# rsc4 (Chromatin structure-remodeling complex subunit rsc4), Schizosaccharomyces pombe [Q09948]

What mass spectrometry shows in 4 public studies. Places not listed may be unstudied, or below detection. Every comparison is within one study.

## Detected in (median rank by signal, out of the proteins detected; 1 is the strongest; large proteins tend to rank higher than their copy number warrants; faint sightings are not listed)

  cultured cells  no. 1500 of 3000 (2 studies, 1100 to 1900)

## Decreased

  phosphate starvation for 12 h vs phosphate-replete medium [culture medium of Schizosaccharomyces pombe cells grown in defined synthetic medium for 12 h]: 2× (n=3)

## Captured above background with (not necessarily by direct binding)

  Ino80-3HA pull-down vs untagged control [anti-HA pull-downs from fission yeast cells]: quantified only in Ino80-HA bait (n=3)